## Bos taurus ACP6 Lysophosphatidic acid phosphatase type 6

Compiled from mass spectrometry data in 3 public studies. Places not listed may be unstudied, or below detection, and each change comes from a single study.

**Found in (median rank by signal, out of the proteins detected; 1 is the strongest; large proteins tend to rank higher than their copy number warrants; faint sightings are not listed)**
kidney [rank 650 of 5200 (1 study)]
myoblasts [rank 2800 of 4800 (1 study)]

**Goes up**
anterior pituitary gland of 21-week-old Angus heifer calves; high plane of nutrition vs moderate plane of nutrition: 2.1-fold (n=12)